## Hydroxycarbamate

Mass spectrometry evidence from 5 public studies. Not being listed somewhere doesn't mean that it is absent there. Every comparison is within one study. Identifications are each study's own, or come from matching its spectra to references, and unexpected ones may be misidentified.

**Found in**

liver (Mus musculus)	2 studies
blood plasma (Bos taurus)	1 study
uterine fluid (Bos taurus)	1 study
feces (Homo sapiens)	1 study
kidney (Mus musculus)	1 study
lung (Mus musculus)	1 study
heart (Mus musculus)	1 study